== ST3GAL1, CMP-N-acetylneuraminate-beta-galactosamide-alpha-2,3-sialyltransferase 1 in Sus scrofa ==

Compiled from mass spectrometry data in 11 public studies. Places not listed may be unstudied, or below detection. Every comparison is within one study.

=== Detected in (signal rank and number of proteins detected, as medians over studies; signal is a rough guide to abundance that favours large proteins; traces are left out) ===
• ileum; rank 600 of 3300 (1 study)
• jejunum; rank 780 of 3500 (1 study)
• blood plasma; rank 480 of 1000 (1 study)
• duodenum; rank 1200 of 3500 (1 study)
• pancreas; rank 2200 of 6500 (2 studies, 1400 to 3000)
• distal colon; rank 1600 of 3200 (1 study)
• liver; rank 2200 of 5600 (1 study)
• granulosa cells; rank 2100 of 3700 (2 studies, 1900 to 2200)
• cecum; rank 2200 of 3500 (1 study)
• anterior pituitary cells; rank 3000 of 6400 (1 study)
• longissimus dorsi muscle; rank 2900 of 5100 (1 study)
• lung; rank 4000 of 6100 (1 study)
• pancreatic ductal organoids; rank 5100 of 8300 (1 study)